## Sus scrofa BET1, Bet1 golgi vesicular membrane trafficking protein

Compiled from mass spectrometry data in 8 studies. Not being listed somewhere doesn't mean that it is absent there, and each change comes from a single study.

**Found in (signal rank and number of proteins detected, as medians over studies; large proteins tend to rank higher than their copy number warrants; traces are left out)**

pituitary gland: rank 2100 of 6400 (1 study)
breast: rank 1400 of 2200 (1 study)
pancreas: rank 2400 of 6500 (2 studies, 2300 to 2600)
pancreatic ductal organoids: rank 3200 of 8300 (1 study)
granulosa cells: rank 3000 of 4300 (1 study)
liver: rank 3400 of 5600 (1 study)
anterior pituitary cells: rank 4100 of 6400 (1 study)